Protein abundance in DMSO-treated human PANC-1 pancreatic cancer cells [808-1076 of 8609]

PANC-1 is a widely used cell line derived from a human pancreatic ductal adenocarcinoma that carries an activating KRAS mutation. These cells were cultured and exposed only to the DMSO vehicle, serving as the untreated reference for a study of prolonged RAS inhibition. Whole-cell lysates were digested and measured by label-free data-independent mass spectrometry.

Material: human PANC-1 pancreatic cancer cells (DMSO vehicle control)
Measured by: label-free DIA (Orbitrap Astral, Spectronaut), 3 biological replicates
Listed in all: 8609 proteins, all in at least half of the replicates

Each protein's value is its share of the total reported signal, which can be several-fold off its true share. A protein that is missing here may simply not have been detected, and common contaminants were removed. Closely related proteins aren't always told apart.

ATP-binding cassette sub-family E member 1 (ABCE1)	0.025%
Rabankyrin-5 (ANKFY1)	0.025%
Eukaryotic initiation factor 4A-III (EIF4A3)	0.025%
Serine/threonine-protein phosphatase 6 regulatory subunit 2 (PPP6R2)	0.025%
DnaJ homolog subfamily A member 2 (DNAJA2)	0.025%
Leucine-rich repeat-containing protein 47 (LRRC47)	0.025%
SUMO-activating enzyme subunit 1 (SAE1)	0.025%
Ubiquitin thioesterase OTUB1 (OTUB1)	0.025%
Isocitrate dehydrogenase [NADP] cytoplasmic (IDH1)	0.024%
Xaa-Pro dipeptidase (PEPD)	0.024%
Lamina-associated polypeptide 2, isoform alpha (TMPO)	0.024%
Thioredoxin-related transmembrane protein 1 (TMX1)	0.024%
TAR DNA-binding protein 43 (TARDBP)	0.024%
26S proteasome non-ATPase regulatory subunit 11 (PSMD11)	0.024%
Ubiquitin-conjugating enzyme E2 Z (UBE2Z)	0.024%
Calponin-3 (CNN3)	0.024%
Ribosome biogenesis protein BOP1 (BOP1)	0.024%
Zinc finger protein 8 (ZNF8)	0.024%
Kinesin-1 heavy chain (KIF5B)	0.024%
Farnesyl pyrophosphate synthase (FDPS)	0.024%
AP-2 complex subunit mu (AP2M1)	0.024%
Golgi reassembly-stacking protein 2 (GORASP2)	0.024%
Proteasome subunit alpha type-5 (PSMA5)	0.024%
Liprin-alpha-1 (PPFIA1)	0.024%
Hexokinase-1 (HK1)	0.024%
CCN family member 1 (CCN1)	0.024%
Probable ATP-dependent RNA helicase DDX46 (DDX46)	0.024%
Splicing factor 3A subunit 2 (SF3A2)	0.024%
Eukaryotic translation initiation factor 5 (EIF5)	0.024%
NudC domain-containing protein 2 (NUDCD2)	0.024%
Signal recognition particle 14 kDa protein (SRP14)	0.024%
Poly [ADP-ribose] polymerase 1 (PARP1)	0.024%
Sarcoplasmic/endoplasmic reticulum calcium ATPase 2 (ATP2A2)	0.024%
Heterogeneous nuclear ribonucleoprotein H3 (HNRNPH3)	0.024%
Zinc finger CCCH domain-containing protein 15 (ZC3H15)	0.024%
DNA replication licensing factor MCM4 (MCM4)	0.024%
Heterogeneous nuclear ribonucleoprotein A/B (HNRNPAB)	0.024%
Aminopeptidase B (RNPEP)	0.024%
NADH-cytochrome b5 reductase 3 (CYB5R3)	0.023%
Vesicular integral-membrane protein VIP36 (LMAN2)	0.023%
GTPase-activating protein and VPS9 domain-containing protein 1 (GAPVD1)	0.023%
DNA topoisomerase 2-beta (TOP2B)	0.023%
F-actin-capping protein subunit alpha-2 (CAPZA2)	0.023%
Tubulin alpha-3C chain (TUBA3C/TUBA3D)	0.023%
Tropomyosin alpha-1 chain (TPM1)	0.023%
PEST proteolytic signal-containing nuclear protein (PCNP)	0.023%
Importin subunit alpha-4 (KPNA3)	0.023%
DNA topoisomerase 2-alpha (TOP2A)	0.023%
Cell division cycle 5-like protein (CDC5L)	0.023%
Apoptosis inhibitor 5 (API5)	0.023%
Chromobox protein homolog 1 (CBX1)	0.023%
H/ACA ribonucleoprotein complex subunit DKC1 (DKC1)	0.023%
Tubulin beta-3 chain (TUBB3)	0.023%
Actin-like protein 6A (ACTL6A)	0.023%
Cystatin-B (CSTB)	0.023%
Eukaryotic translation elongation factor 1 epsilon-1 (EEF1E1)	0.023%
Splicing factor 3A subunit 1 (SF3A1)	0.023%
Cytochrome c oxidase subunit 4 isoform 1, mitochondrial (COX4I1)	0.023%
Ubiquitin-fold modifier 1 (UFM1)	0.023%
GrpE protein homolog 1, mitochondrial (GRPEL1)	0.023%
Cytoplasmic dynein 1 heavy chain 1 (DYNC1H1)	0.023%
Mitochondrial import inner membrane translocase subunit Tim29 (TIMM29)	0.023%
Dipeptidyl peptidase 3 (DPP3)	0.023%
Cysteine-rich protein 2 (CRIP2)	0.023%
Tumor protein D52 (TPD52)	0.023%
Alpha-endosulfine (ENSA)	0.023%
Acyl-coenzyme A thioesterase 13 (ACOT13)	0.023%
cAMP-dependent protein kinase catalytic subunit beta (PRKACB)	0.023%
Electron transfer flavoprotein subunit alpha, mitochondrial (ETFA)	0.023%
26S proteasome non-ATPase regulatory subunit 6 (PSMD6)	0.023%
Adapter SH3BGRL (SH3BGRL)	0.023%
Ras-related protein Rab-10 (RAB10)	0.023%
Cytochrome b-c1 complex subunit 6, mitochondrial (UQCRH)	0.023%
Transcription factor p65 (RELA)	0.022%
Aminoacyl tRNA synthase complex-interacting multifunctional protein 1 (AIMP1)	0.022%
Eukaryotic translation initiation factor 4E (EIF4E)	0.022%
Dynactin subunit 2 (DCTN2)	0.022%
Putative hydrolase DDAH2 (DDAH2)	0.022%
Ras-related protein Rab-11B (RAB11B)	0.022%
Creatine kinase B-type (CKB)	0.022%
Serine/threonine-protein phosphatase PGAM5, mitochondrial (PGAM5)	0.022%
Splicing factor 3A subunit 3 (SF3A3)	0.022%
Isocitrate dehydrogenase [NAD] subunit alpha, mitochondrial (IDH3A)	0.022%
Sepiapterin reductase (SPR)	0.022%
Putative peptidyl-tRNA hydrolase PTRHD1 (PTRHD1)	0.022%
DNA replication licensing factor MCM6 (MCM6)	0.022%
NHP2-like protein 1 (SNU13)	0.022%
Protein SEC13 homolog (SEC13)	0.022%
ATP-binding cassette sub-family F member 1 (ABCF1)	0.022%
Membrane-associated progesterone receptor component 2 (PGRMC2)	0.022%
RNA-splicing ligase RtcB homolog (RTCB)	0.022%
Histone H2AX (H2AX)	0.022%
Aconitate hydratase, mitochondrial (ACO2)	0.022%
Casein kinase II subunit alpha (CSNK2A1)	0.022%
Clustered mitochondria protein homolog (CLUH)	0.022%
Serine/threonine-protein phosphatase PP1-gamma catalytic subunit (PPP1CC)	0.022%
mRNA turnover protein 4 homolog (MRTO4)	0.022%
Leucine--tRNA ligase, cytoplasmic (LARS1)	0.022%
Guanine nucleotide-binding protein G(i) subunit alpha-2 (GNAI2)	0.022%
Elongin-C (ELOC)	0.022%
Small ribosomal subunit protein mS27 (MRPS27)	0.022%
Acylamino-acid-releasing enzyme (APEH)	0.022%
Survival of motor neuron-related-splicing factor 30 (SMNDC1)	0.022%
Hyaluronan and proteoglycan link protein 1 (HAPLN1)	0.022%
Adenosine kinase (ADK)	0.022%
Replication protein A 70 kDa DNA-binding subunit (RPA1)	0.022%
Ubiquitin carboxyl-terminal hydrolase 5 (USP5)	0.021%
MYG1 exonuclease (MYG1)	0.021%
Major vault protein (MVP)	0.021%
Protein transport protein Sec31A (SEC31A)	0.021%
ATPase GET3 (GET3)	0.021%
Exportin-1 (XPO1)	0.021%
Adaptin ear-binding coat-associated protein 1 (NECAP1)	0.021%
La-related protein 1 (LARP1)	0.021%
Small glutamine-rich tetratricopeptide repeat-containing protein alpha (SGTA)	0.021%
U2 small nuclear ribonucleoprotein B'' (SNRPB2)	0.021%
Ribosomal protein eS27-like (RPS27L)	0.021%
Thioredoxin-like protein 1 (TXNL1)	0.021%
Dimethylglycine dehydrogenase, mitochondrial (DMGDH)	0.021%
DnaJ homolog subfamily C member 8 (DNAJC8)	0.021%
Methylosome protein WDR77 (WDR77)	0.021%
Serine/arginine-rich splicing factor 9 (SRSF9)	0.021%
LanC-like protein 2 (LANCL2)	0.021%
Twinfilin-2 (TWF2)	0.021%
BAR/IMD domain-containing adapter protein 2 (BAIAP2)	0.021%
Purine nucleoside phosphorylase (PNP)	0.021%
Sorting nexin-3 (SNX3)	0.021%
Ribosome-binding protein 1 (RRBP1)	0.021%
Heterochromatin protein 1-binding protein 3 (HP1BP3)	0.021%
2-oxoglutarate dehydrogenase complex component E1 (OGDH)	0.021%
Histone H1.0 (H1-0)	0.021%
Stalled ribosome sensor GCN1 (GCN1)	0.021%
Methionine adenosyltransferase 2 subunit beta (MAT2B)	0.021%
UDP-glucose:glycoprotein glucosyltransferase 1 (UGGT1)	0.021%
Guanine nucleotide-binding protein G(I)/G(S)/G(T) subunit beta-1 (GNB1)	0.021%
Transcription elongation factor SPT4 (SUPT4H1)	0.02%
Vesicle-fusing ATPase (NSF)	0.02%
Ribosome biogenesis regulatory protein homolog (RRS1)	0.02%
Polyribonucleotide nucleotidyltransferase 1, mitochondrial (PNPT1)	0.02%
N-alpha-acetyltransferase 15, NatA auxiliary subunit (NAA15)	0.02%
Isoleucine--tRNA ligase, cytoplasmic (IARS1)	0.02%
dCTP pyrophosphatase 1 (DCTPP1)	0.02%
Dihydropyrimidinase-related protein 2 (DPYSL2)	0.02%
Bifunctional methylenetetrahydrofolate dehydrogenase/cyclohydrolase, mitochondrial (MTHFD2)	0.02%
Mitotic checkpoint protein BUB3 (BUB3)	0.02%
Putative protein-lysine deacylase ABHD14B (ABHD14B)	0.02%
Protein ZNRD2 (ZNRD2)	0.02%
Hypoxanthine-guanine phosphoribosyltransferase (HPRT1)	0.02%
ATP-dependent RNA helicase DHX15 (DHX15)	0.02%
Anamorsin (CIAPIN1)	0.02%
Calponin-2 (CNN2)	0.02%
Proteasome subunit alpha type-4 (PSMA4)	0.02%
Multifunctional protein CAD (CAD)	0.02%
Metallothionein-1E (MT1E)	0.02%
WD repeat-containing protein 62 (WDR62)	0.02%
Zinc finger protein ZPR1 (ZPR1)	0.02%
Transforming acidic coiled-coil-containing protein 2 (TACC2)	0.02%
Very-long-chain 3-oxoacyl-CoA reductase (HSD17B12)	0.02%
Cleavage and polyadenylation specificity factor subunit 5 (NUDT21)	0.02%
Replication protein A 14 kDa subunit (RPA3)	0.02%
Serine/threonine-protein phosphatase 2A catalytic subunit alpha isoform (PPP2CA)	0.02%
Immunoglobulin-binding protein 1 (IGBP1)	0.02%
Cation-independent mannose-6-phosphate receptor (IGF2R)	0.02%
Serine/threonine-protein phosphatase 2A catalytic subunit beta isoform (PPP2CB)	0.02%
Pyrroline-5-carboxylate reductase 1, mitochondrial (PYCR1)	0.02%
BAG family molecular chaperone regulator 3 (BAG3)	0.02%
Beta/gamma crystallin domain-containing protein 1 (CRYBG1)	0.02%
SWI/SNF complex subunit SMARCC2 (SMARCC2)	0.02%
Growth factor receptor-bound protein 2 (GRB2)	0.02%
Ribonucleoside-diphosphate reductase large subunit (RRM1)	0.02%
Eukaryotic translation initiation factor 4 gamma 3 (EIF4G3)	0.02%
Signal transducer and activator of transcription 3 (STAT3)	0.02%
Acyl-coenzyme A thioesterase 9, mitochondrial (ACOT9)	0.02%
Lysosomal acid lipase/cholesteryl ester hydrolase (LIPA)	0.02%
Phosphomannomutase 2 (PMM2)	0.02%
Vesicle-trafficking protein SEC22b (SEC22B)	0.02%
Clathrin light chain B (CLTB)	0.02%
Cell division cycle-associated protein 2 (CDCA2)	0.02%
UDP-glucose 4-epimerase (GALE)	0.02%
Targeting protein for Xklp2 (TPX2)	0.02%
Guanine nucleotide-binding protein-like 1 (GNL1)	0.02%
Omega-amidase NIT2 (NIT2)	0.019%
Reticulocalbin-2 (RCN2)	0.019%
Protein transport protein Sec24C (SEC24C)	0.019%
CXXC motif containing zinc binding protein (CZIB)	0.019%
Importin-5 (IPO5)	0.019%
Protein flightless-1 homolog (FLII)	0.019%
KRR1 small subunit processome component homolog (KRR1)	0.019%
DNA repair protein RAD50 (RAD50)	0.019%
Ubiquitin-associated protein 2-like (UBAP2L)	0.019%
NPC intracellular cholesterol transporter 2 (NPC2)	0.019%
Diablo IAP-binding mitochondrial protein (DIABLO)	0.019%
Rac GTPase-activating protein 1 (RACGAP1)	0.019%
Rho GTPase-activating protein 42 (ARHGAP42)	0.019%
E3 ubiquitin-protein ligase HUWE1 (HUWE1)	0.019%
COP9 signalosome complex subunit 4 (COPS4)	0.019%
Importin-4 (IPO4)	0.019%
N-alpha-acetyltransferase 50 (NAA50)	0.019%
Prefoldin subunit 4 (PFDN4)	0.019%
Proteasome subunit alpha type-7 (PSMA7)	0.019%
Dihydrolipoyl dehydrogenase, mitochondrial (DLD)	0.019%
AH receptor-interacting protein (AIP)	0.019%
Translocon-associated protein subunit alpha (SSR1)	0.019%
Protein NipSnap homolog 2 (NIPSNAP2)	0.019%
Integrin alpha-2 (ITGA2)	0.019%
Large proline-rich protein BAG6 (BAG6)	0.019%
Eukaryotic translation initiation factor 1A, X-chromosomal (EIF1AX)	0.019%
Cellular retinoic acid-binding protein 1 (CRABP1)	0.019%
Dolichyl-diphosphooligosaccharide--protein glycosyltransferase subunit STT3A (STT3A)	0.019%
Cytoplasmic aconitate hydratase (ACO1)	0.019%
Sorbitol dehydrogenase (SORD)	0.019%
CYFIP-related Rac1 interactor B (CYRIB)	0.019%
Transmembrane emp24 domain-containing protein 9 (TMED9)	0.019%
Succinate--CoA ligase [ADP/GDP-forming] subunit alpha, mitochondrial (SUCLG1)	0.019%
Large ribosomal subunit protein uL29 (RPL35)	0.019%
Ran GTPase-activating protein 1 (RANGAP1)	0.019%
Endoribonuclease LACTB2 (LACTB2)	0.019%
Transcription factor A, mitochondrial (TFAM)	0.019%
Ataxin-7-like protein 3B (ATXN7L3B)	0.019%
Peptidyl-prolyl cis-trans isomerase FKBP2 (FKBP2)	0.019%
V-type proton ATPase catalytic subunit A (ATP6V1A)	0.019%
Lysine--tRNA ligase (KARS1)	0.019%
Proteasome subunit beta type-6 (PSMB6)	0.019%
Adipocyte plasma membrane-associated protein (APMAP)	0.019%
Tensin-3 (TNS3)	0.019%
Signal recognition particle subunit SRP68 (SRP68)	0.019%
ATP-citrate synthase (ACLY)	0.019%
TP53-binding protein 1 (TP53BP1)	0.019%
Cytoplasmic dynein 1 light intermediate chain 2 (DYNC1LI2)	0.019%
Glutamine amidotransferase-like class 1 domain-containing protein 3, mitochondrial (GATD3)	0.019%
Rho-related GTP-binding protein RhoG (RHOG)	0.019%
Ras-related protein Rab-5C (RAB5C)	0.019%
Developmentally-regulated GTP-binding protein 1 (DRG1)	0.018%
26S proteasome non-ATPase regulatory subunit 14 (PSMD14)	0.018%
Testin (TES)	0.018%
AP-2 complex subunit alpha-1 (AP2A1)	0.018%
Nuclear pore complex protein Nup85 (NUP85)	0.018%
Cytoplasmic FMR1-interacting protein 1 (CYFIP1)	0.018%
Carnitine O-palmitoyltransferase 1, liver isoform (CPT1A)	0.018%
Mesencephalic astrocyte-derived neurotrophic factor (MANF)	0.018%
Cellular tumor antigen p53 (TP53)	0.018%
Quinone oxidoreductase (CRYZ)	0.018%
Ubiquitin-conjugating enzyme E2 S (UBE2S)	0.018%
AP-3 complex subunit beta-1 (AP3B1)	0.018%
BRCA2 and CDKN1A-interacting protein (BCCIP)	0.018%
MOB kinase activator 1B (MOB1B)	0.018%
Heat shock 70 kDa protein 4L (HSPA4L)	0.018%
Cathepsin Z (CTSZ)	0.018%
Importin subunit alpha-7 (KPNA6)	0.018%
Intraflagellar transport protein 27 homolog (IFT27)	0.018%
UBX domain-containing protein 1 (UBXN1)	0.018%
Cyclin-dependent kinase 2 (CDK2)	0.018%
Ribulose-phosphate 3-epimerase (RPE)	0.018%
Serine/arginine-rich splicing factor 11 (SRSF11)	0.018%
Oxysterol-binding protein-related protein 3 (OSBPL3)	0.018%
Acyl-protein thioesterase 1 (LYPLA1)	0.018%
Shootin-1 (SHTN1)	0.018%
Actin-related protein 2/3 complex subunit 4 (ARPC4)	0.018%
Choline-phosphate cytidylyltransferase A (PCYT1A)	0.018%
Structural maintenance of chromosomes protein 4 (SMC4)	0.018%
Muscleblind-like protein 1 (MBNL1)	0.018%
NEDD8-activating enzyme E1 catalytic subunit (UBA3)	0.018%
Cytochrome c oxidase copper chaperone (COX17)	0.018%
ATP-dependent RNA helicase DDX39A (DDX39A)	0.018%
Large ribosomal subunit protein bL9m (MRPL9)	0.018%
Ceramide synthase 2 (CERS2)	0.018%
GTP-binding protein 4 (GTPBP4)	0.018%
Superoxide dismutase [Cu-Zn] (SOD1)	0.018%
Membrane-associated progesterone receptor component 1 (PGRMC1)	0.018%